tRNA (adenine(58)-N(1))-methyltransferase non-catalytic subunit TRM6 (PF3D7_0912800), Plasmodium falciparum

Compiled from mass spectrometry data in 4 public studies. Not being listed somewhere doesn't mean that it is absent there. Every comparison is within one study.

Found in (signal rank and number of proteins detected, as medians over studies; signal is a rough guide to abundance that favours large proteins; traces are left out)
- cultured cells (Plasmodium falciparum with Homo sapiens) [no. 980 of 2600 (1 study)]
- asexual blood stage (Plasmodium falciparum with Homo sapiens) [no. 1600 of 5900 (1 study)]
- cultured cells [no. 1500 of 3800 (2 studies, 1100 to 1800)]
- gametocytes [no. 2200 of 4300 (1 study)]

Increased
- GD1 knockout vs wild type, day 3 [Plasmodium falciparum gametocytes in cultured human red blood cells]: 1.6x (n=5)